**1-Deoxysphingosine**

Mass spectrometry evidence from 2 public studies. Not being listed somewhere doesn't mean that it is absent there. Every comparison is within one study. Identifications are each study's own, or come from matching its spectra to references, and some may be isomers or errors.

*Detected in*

- cerebrospinal fluid (Homo sapiens); 1 study
- brain organoids (Homo sapiens); 1 study

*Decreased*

- human iPSC-derived brain organoids | PTEN and TP53 knockout vs wild type, both 4 months old | 3-fold (n=5)